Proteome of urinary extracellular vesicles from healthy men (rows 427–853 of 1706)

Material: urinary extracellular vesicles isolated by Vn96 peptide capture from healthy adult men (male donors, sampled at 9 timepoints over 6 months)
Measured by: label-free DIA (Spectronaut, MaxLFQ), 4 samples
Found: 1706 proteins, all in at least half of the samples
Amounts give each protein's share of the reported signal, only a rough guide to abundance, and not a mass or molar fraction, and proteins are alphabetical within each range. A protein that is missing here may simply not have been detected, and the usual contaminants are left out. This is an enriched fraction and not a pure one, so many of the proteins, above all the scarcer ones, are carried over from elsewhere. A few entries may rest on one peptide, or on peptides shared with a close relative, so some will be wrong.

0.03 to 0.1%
gene_name	annotated_in
ABCB1	cell membrane and apical cell membrane
ACAT2	cytoplasm and cytosol
ACO1	cytoplasm and cytosol
ACTA2	cytoplasm and cytoskeleton
ADH5	cytoplasm
AKR1B10	lysosome and secreted
AKR1D1	cytoplasm
ALDH2	mitochondrion
ALDH9A1	cytoplasm and cytosol
ALPL	cell membrane and extracellular vesicle membrane
APLP2	cell membrane and nucleus
ARF5	Golgi and cytoplasm
ARF6	cytoplasm and cytosol
ARHGDIA	cytoplasm
ARL3	Golgi and cytoplasm
ARL8A	late endosome membrane and lysosome
ARPC3	cytoplasm and cytoskeleton
ARRDC1	cell membrane
ATP12A	apical cell membrane
ATP5F1B	mitochondrion
ATP6AP1	endoplasmic reticulum and cytoplasmic vesicle
ATP6V0D1	membrane and lysosome
ATP6V1B2	apical cell membrane and melanosome
ATP6V1E1	apical cell membrane and cytoplasmic vesicle
AZGP1	secreted
B4GALT1	Golgi and cell membrane
BAIAP2L1	cytoplasm and cytoskeleton
BBOX1	cytoplasm
BDH2	cytoplasm
BTN2A2	membrane
C2	secreted and cell surface
C3	secreted and cell surface
C9	secreted and target cell membrane
CALM1	cytoplasm and cytoskeleton
CAPN1	cytoplasm and cell membrane
CAPN5	
CAPZA2	
CAPZB	cytoplasm and cytoskeleton
CCDC57	cytoplasm and cytoskeleton
CD55	cell membrane and secreted
CD84	cell membrane
CDH6	cell membrane
CDHR2	apical cell membrane and cell projection
CDHR5	apical cell membrane and cell projection
CFB	secreted and cell surface
CHMP1A	cytoplasm and endosome membrane
CHMP3	cytoplasm and cytosol
CHMP6	endomembrane system and endosome membrane
CLN5	lysosome and membrane
CLUL1	secreted
CNDP1	secreted
CNP	membrane and melanosome
COL18A1	secreted and extracellular space
CRYL1	cytoplasm
CRYZ	cytoplasm
CSE1L	cytoplasm and nucleus
CZIB	
DAG1	secreted and extracellular space
DCN	secreted and extracellular space
DEFA1	secreted
DNPH1	cytoplasm and nucleus
DPT	secreted and extracellular space
DPYS	
EEF2	cytoplasm and nucleus
EHD1	recycling endosome membrane and early endosome membrane
EHD4	early endosome membrane and recycling endosome membrane
ELFN1	membrane and cell projection
EPDR1	lysosome and secreted
EPHX2	cytoplasm and peroxisome
EPS8	cytoplasm and cell cortex
FCGBP	secreted
FGL2	secreted
FLOT1	cell membrane and endosome
FLOT2	cell membrane and membrane
FN1	secreted and extracellular space
FREM1	secreted and extracellular space
FTL	cytoplasmic vesicle and autophagosome
GAL3ST1	Golgi
GALM	cytoplasm
GALNT2	Golgi and secreted
GANAB	endoplasmic reticulum and Golgi
GC	secreted
GDI2	cytoplasm and membrane
GLA	lysosome
GLTP	cytoplasm
GNAQ	cell membrane and Golgi
GNPTG	secreted and Golgi
GP5	membrane
GPC4	cell membrane and secreted
GPC6	cell membrane and secreted
GPD1L	cytoplasm
GPI	cytoplasm and secreted
GPX4	mitochondrion and cytoplasm
GSTM3	cytoplasm
GSTT1	cytoplasm
HEG1	cell membrane and cell junction
HEXA	lysosome
HLA-A	cell membrane and endoplasmic reticulum
HLA-B	cell membrane and endoplasmic reticulum
HRAS	cell membrane and Golgi
HSP90AA1	nucleus and cytoplasm
HSPA2	cytoplasm and cytoskeleton
HSPG2	secreted and extracellular space
IGHV3-23	secreted and cell membrane
IGHV3-72	secreted and cell membrane
IGHV4-61	secreted and cell membrane
IGKV4-1	secreted and cell membrane
IGSF8	cell membrane
ITLN1	cell membrane and secreted
JCHAIN	secreted
JMJD8	endoplasmic reticulum and cytoplasm
KHK	
KIF12	cytoplasm and cytoskeleton
LMBRD1	endoplasmic reticulum and lysosome
LPA	
LPL	cell membrane and secreted
LRRC15	cell membrane
MAN1C1	Golgi
MAN2B1	lysosome
MEGF8	membrane
MGAM	apical cell membrane
MSRA	mitochondrion and cytoplasm
MUC20	secreted and apical cell membrane
MVB12A	cytoplasm and nucleus
MYO1C	cytoplasm and nucleus
MYOC	secreted and Golgi
NAMPT	nucleus and cytoplasm
NAPRT	cytoplasm and cytosol
NHERF1	cytoplasm and apical cell membrane
NPC2	secreted and endoplasmic reticulum
NT5C	cytoplasm
PAXX	nucleus and chromosome
PBLD	
PCDH12	cell membrane and cell junction
PCDHB5	cell membrane
PDZK1	membrane and cell membrane
PEBP1	cytoplasm
PEF1	cytoplasm and endoplasmic reticulum
PEPD	
PFN1	cytoplasm and cytoskeleton
PGC	secreted
PGD	cytoplasm
PGM1	cytoplasm
PHGDH	
PIK3IP1	cell membrane
PLBD2	lysosome
PLEKHB2	recycling endosome membrane
PLG	secreted
PLTP	secreted and nucleus
PPIB	virion and endoplasmic reticulum
PPT1	lysosome and secreted
PRCP	lysosome
PRDX2	cytoplasm
PRDX5	mitochondrion and cytoplasm
PSMA3	cytoplasm and nucleus
PSMA7	cytoplasm and nucleus
PSME2	
PTER	cytoplasm and cytosol
PTPRJ	cell membrane and cell projection
PTPRO	membrane
PVR	cell membrane and secreted
QDPR	
QSOX1	Golgi and secreted
RAB27B	membrane and late endosome
RAB29	cell membrane and cytoplasm
RAB2A	endoplasmic reticulum and melanosome
RAB8A	cell membrane and Golgi
RALA	cell membrane and cleavage furrow
RALB	cell membrane and midbody
RDX	cell membrane and cytoplasm
RNASET2	secreted and lysosome
RNH1	cytoplasm and nucleus
RPE	
RRAS	cell membrane
RRAS2	cell membrane and Golgi
RTN4RL2	cell membrane and membrane raft
S100A11	cytoplasm and nucleus
S100A8	secreted and cytoplasm
SAMM50	mitochondrion and cytoplasm
SAT2	cytoplasm
SCAMP4	membrane
SERPINC1	secreted and extracellular space
SERPIND1	
SLC13A2	apical cell membrane
SLC13A3	cell membrane
SLC22A6	basolateral cell membrane and basal cell membrane
SLC28A1	cell membrane and apical cell membrane
SLC2A2	cell membrane
SLC2A5	apical cell membrane and cell membrane
SLC35F6	mitochondrion and lysosome
SLC3A1	cell membrane and apical cell membrane
SLC47A1	cell membrane and apical cell membrane
SLC5A10	apical cell membrane
SLC5A2	apical cell membrane
SLC6A19	cell membrane and apical cell membrane
SMIM24	membrane
SMO	cell membrane and cell projection
SMPD1	lysosome and lipid droplet
SMPDL3B	secreted and cell membrane
SORL1	Golgi and endosome membrane
SPARCL1	secreted and extracellular space
SPOCK1	secreted and extracellular space
SRC	cell membrane and mitochondrion
STX7	early endosome membrane
SYNE2	nucleus and sarcoplasmic reticulum membrane
SYNGR2	cytoplasmic vesicle membrane and cytoplasmic vesicle
TGFBR3	cell membrane and secreted
TGM2	cytoplasm and cytosol
THBS1	secreted and cell surface
TMEFF2	membrane and secreted
TMEM192	lysosome and late endosome
TMEM52B	membrane
TMEM63A	lysosome and early endosome membrane
TMT1A	lipid droplet and endoplasmic reticulum
TRPV5	apical cell membrane
TTYH3	cell membrane
TUBA4A	cytoplasm and cytoskeleton
UBA1	cytoplasm and mitochondrion
UBE2D3	cell membrane and endosome membrane
VAMP2	cytoplasmic vesicle and secretory vesicle
VDAC3	mitochondrion and membrane
VWA7	secreted
YES1	cell membrane and cytoplasm
YWHAB	cytoplasm and melanosome
ZDHHC1	endosome membrane and endoplasmic reticulum
ZNF469	nucleus

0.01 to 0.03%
gene	annotated_in
ACAT1	mitochondrion
ACE2	secreted and cell membrane
ACTR3	cytoplasm and cytoskeleton
ADAM10	cell membrane and Golgi
ADGRF1	cell membrane and secreted
AGMAT	mitochondrion
ALDH1A1	cytoplasm and cytosol
ALDH1L1	cytoplasm and cytosol
ALDH3B1	cell membrane
ANO6	cell membrane
APOM	secreted
AQP7	cell membrane and cytoplasmic vesicle membrane
ARL15	
ARPC2	cytoplasm and cytoskeleton
ATP6V0A1	cytoplasmic vesicle and clathrin-coated vesicle membrane
ATP6V0A4	apical cell membrane and basolateral cell membrane
ATP6V1A	cytoplasm and cytosol
ATP6V1B1	apical cell membrane and basolateral cell membrane
BAIAP2	cytoplasm and membrane
BCAM	cell membrane
BCL2L2	mitochondrion
BLMH	cytoplasm and cytoplasmic granule
C8G	secreted and target cell membrane
CA1	cytoplasm
CA4	cell membrane
CACNA2D1	membrane and cell membrane
CANT1	endoplasmic reticulum and Golgi
CAPNS1	cytoplasm and cell membrane
CCT3	cytoplasm
CCT8	cytoplasm and cytoskeleton
CD2AP	cytoplasm and cytoskeleton
CDH1	cell junction and adherens junction
CDH13	cell membrane and cytoplasm
CLDN2	cell junction and tight junction
COPB2	cytoplasm and cytosol
COTL1	cytoplasm and cytoskeleton
CPNE3	nucleus and cytoplasm
CPNE5	perikaryon and cell projection
CPNE8	
CPQ	endoplasmic reticulum and Golgi
CPXM2	secreted
CRYAB	cytoplasm and nucleus
CSNK2A1	nucleus
CXCL12	secreted
DKK3	secreted
DPP3	cytoplasm and cytosol
DST	cytoplasm and cytoskeleton
EFEMP1	secreted and extracellular space
EFEMP2	secreted and extracellular space
EHD3	recycling endosome membrane and cell membrane
ENTPD6	Golgi and secreted
EPHB3	cell membrane and cell projection
EPHB6	membrane and secreted
EPS8L1	cytoplasm
ESD	cytoplasm and cytoplasmic vesicle
EXTL2	endoplasmic reticulum and secreted
FASN	cytoplasm and melanosome
FAT4	membrane
FLRT2	cell membrane and endoplasmic reticulum
FOLH1	cell membrane and cytoplasm
FREM2	cell membrane
FRK	cytoplasm and nucleus
FTCD	cytoplasm and cytosol
FURIN	Golgi and cell membrane
GALK1	
GALNS	lysosome
GALNT18	Golgi
GGACT	
GLIPR2	Golgi
GLO1	
GNPDA1	cytoplasm
GNS	lysosome
GP2	zymogen granule membrane and secreted
GRHPR	
GSTO1	cytoplasm and cytosol
HMCN1	secreted and extracellular space
HSPA5	endoplasmic reticulum and melanosome
IFI30	secreted and lysosome
IGHV3-9	secreted and cell membrane
IGKV1-6	secreted and cell membrane
IGLV1-47	secreted and cell membrane
IGLV3-9	secreted and cell membrane
IMPA2	cytoplasm
ISOC1	
ITIH5	secreted
KL	cell membrane and apical cell membrane
KRT8	cytoplasm and nucleus
LAMA5	secreted and extracellular space
LAMB2	secreted and extracellular space
LAP3	cytoplasm
LTA4H	cytoplasm
LTF	secreted and cytoplasmic granule
LYPLA2	cytoplasm
MAN2A1	Golgi
MBTPS1	endoplasmic reticulum and Golgi
MGAT1	Golgi and cytoplasm
MGAT5	Golgi and secreted
MITD1	late endosome membrane and midbody
MOB1B	cytoplasm and nucleus
MRGPRF	cell membrane
MSN	cell membrane and cytoplasm
MVP	cytoplasm and nucleus
MYL6	
MYO1D	cytoplasm and perikaryon
NAPA	cell membrane
NCSTN	membrane and cytoplasmic vesicle membrane
NIT2	cytoplasm
NME2	cytoplasm and cell projection
NPC1	late endosome membrane and lysosome
NPEPPS	cytoplasm and cytosol
NPR1	membrane
NUCB1	Golgi and cytoplasm
OGN	secreted and extracellular space
ORM1	secreted
PACSIN3	cytoplasm and cell membrane
PAH	
PCBP1	nucleus and cytoplasm
PCDHA6	cell membrane and secreted
PCMT1	cytoplasm and cytosol
PCSK1N	secreted and Golgi
PDCD1LG2	secreted and endomembrane system
PFN2	cytoplasm and cytoskeleton
PHPT1	cytoplasm
PI4KA	cytoplasm and cell membrane
PKLR	
PLA1A	secreted
PLAU	secreted
PLOD3	rough endoplasmic reticulum and endoplasmic reticulum
PLSCR3	mitochondrion and nucleus
PNPO	
PROS1	secreted
PRSS23	secreted
PSAT1	
PSMA4	cytoplasm and nucleus
PSMA5	cytoplasm and nucleus
PSMB2	cytoplasm and nucleus
PSMB6	cytoplasm and nucleus
PYGB	
RAB13	cell membrane and cytoplasmic vesicle membrane
RAB14	recycling endosome and early endosome membrane
RAB18	endoplasmic reticulum and Golgi
RAB25	cell membrane and cytoplasmic vesicle
RAB27A	membrane and melanosome
RAB35	cell membrane and membrane
RAB3B	cell membrane and Golgi
RAP1A	cell membrane and cytoplasm
RAPGEF3	endomembrane system
RBP4	secreted
RBP5	cytoplasm
RENBP	
RNASE6	secreted and lysosome
RTN4RL1	cell membrane and membrane raft
SDCBP2	cytoplasm and nucleus
SDF4	Golgi and cytoplasm
SELENBP1	nucleus and cytoplasm
SFN	cytoplasm and nucleus
SFT2D2	membrane
SIAE	lysosome and cytoplasm
SIRPA	membrane
SLC17A3	endoplasmic reticulum and cell membrane
SLC22A12	apical cell membrane
SLC2A13	cell membrane
SLC44A2	cell membrane and mitochondrion
SLC4A4	basolateral cell membrane and cell membrane
SLC5A1	apical cell membrane
SLC5A12	apical cell membrane
SLITRK4	membrane and cell membrane
SLURP2	secreted
SMS	
SNAP23	cell membrane and synapse
SNED1	secreted and extracellular space
SNF8	cytoplasm and endosome membrane
SNX18	endomembrane system and endosome membrane
SORT1	Golgi and endosome membrane
SPAST	membrane and endoplasmic reticulum
SPOCK3	secreted and extracellular space
SPPL2A	late endosome membrane and lysosome
ST13	cytoplasm
ST3GAL6	Golgi
STK24	cytoplasm and nucleus
STXBP2	
TAPBP	endoplasmic reticulum
TF	secreted
TKT	
TLR2	membrane and cytoplasmic vesicle
TNXB	secreted and extracellular space
TOM1L2	
TPMT	cytoplasm
TRAPPC3	Golgi and endoplasmic reticulum
TUBB2A	cytoplasm and cytoskeleton
TUBB4B	cytoplasm and cytoskeleton
UBL3	cell membrane
UEVLD	
UGP2	cytoplasm
UGT1A9	endoplasmic reticulum
VAMP8	lysosome and early endosome membrane
VCL	cell membrane and cell junction
VNN1	cell membrane
VPS37C	late endosome membrane
XYLT2	Golgi and secreted
ZFYVE19	cytoplasm and cytoskeleton